**PDE11A (Dual 3',5'-cyclic-AMP and -GMP phosphodiesterase 11A) in Homo sapiens**

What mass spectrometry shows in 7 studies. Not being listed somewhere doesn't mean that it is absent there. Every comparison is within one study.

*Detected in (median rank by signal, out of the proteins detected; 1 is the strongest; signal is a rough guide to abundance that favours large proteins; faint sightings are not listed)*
• A-498 cells: no. 2700 of 7400 (1 study)
• sperm: no. 2400 of 5000 (5 studies, 980 to 3200)

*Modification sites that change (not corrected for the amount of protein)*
• S162 phosphorylation (Q9HCR9): human BT-474 cells | 10% serum (10 min) vs untreated | 4.8x lower (n=4)
• S163 phosphorylation (Q9HCR9): human BT-474 cells | 10% serum (10 min) vs untreated | 5.5x lower (n=4)